Saccharomyces cerevisiae AAT1 – Aspartate aminotransferase, mitochondrial [Q01802]

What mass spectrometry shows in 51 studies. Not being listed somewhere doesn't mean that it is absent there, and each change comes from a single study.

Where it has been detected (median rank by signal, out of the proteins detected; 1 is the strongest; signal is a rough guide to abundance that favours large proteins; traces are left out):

* cultured cells	no. 1800 of 3700 (37 studies, middle half 1400 to 2200)

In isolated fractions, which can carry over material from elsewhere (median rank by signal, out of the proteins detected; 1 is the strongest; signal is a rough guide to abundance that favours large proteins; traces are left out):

* cultured cells, ribosomes	no. 380 of 1900 (1 study)
* cultured cells, mitochondria	no. 540 of 3000 (3 studies, 280 to 850)
* cultured cells, 3,000 g pellet	no. 680 of 3900 (1 study)
* cultured cells, 1,000 g pellet	no. 800 of 3900 (1 study)
* cultured cells, vacuolar membrane	no. 660 of 2600 (1 study)

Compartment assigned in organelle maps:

* mitochondrion	yeast cells

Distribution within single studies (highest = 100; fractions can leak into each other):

* fractions of cultured cells: 3,000 g pellet 100, 1,000 g pellet 78, 6,000 g pellet 26

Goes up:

* Saccharomyces cerevisiae cells; 42 °C for 60 min vs 25 °C, Hsf1-depleted Msn2/4-deleted cells: 2.3x (n=3)
* Saccharomyces cerevisiae anchor-away strain cells; 42 °C for 30 min vs 25 °C, Hsf1-depleted Msn2/4-deleted cells: 1.6x (n=3)
* Saccharomyces cerevisiae cells; 2 h recovery vs YPE growth, wild type: 1.5x (n=3)

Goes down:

* glucose-limited chemostat cultures of Saccharomyces cerevisiae CEN.PK113-7D; two-compartment scale-down system with glucose gradients vs single well-mixed chemostat: 2.6x (n=18)
* Saccharomyces cerevisiae cells grown in synthetic complete glucose medium; ups1Δ vs wild type: 2.5x (n=4)
* clarified lysate of Saccharomyces cerevisiae BY4742 cells from log-phase culture; desiccated and rehydrated soluble fraction vs total lysate: 2.5x (n=3)
* Saccharomyces cerevisiae cells; ethanol vs glucose as carbon source, wild type: quantified only in WT glucose (n=4)
* mitochondria isolated from Saccharomyces cerevisiae YPH499 cells; 37 °C vs 23 °C in wild type: 2.3x (n=4)

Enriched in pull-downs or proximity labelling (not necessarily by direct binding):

* pull-downs from Saccharomyces cerevisiae cell lysates; microcystin-LR beads (exponentially growing cells) vs empty beads: 2.5x (n=3)
* streptavidin pull-downs of desthiobiotin-labeled proteins from Saccharomyces cerevisiae cells; DestniID-Odc1 proximity labeling vs empty-vector control: 4x (n=3)
* anti-FLAG pull-downs from lysed mitochondria of Saccharomyces cerevisiae; Phb2-FLAG pull-down vs untagged wild-type control, LDS elution: 2.6x (n=3)

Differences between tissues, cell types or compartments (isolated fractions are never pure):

* Saccharomyces cerevisiae cells expressing Elo3 bait grown in SCD complete medium; Elo3-isolated ER membranes vs whole cell lysate: 2.2x higher (n=3)
* Saccharomyces cerevisiae cells expressing Rtn1 bait grown in SCD complete medium; Rtn1-isolated ER membranes vs whole cell lysate: 2.1x higher (n=3)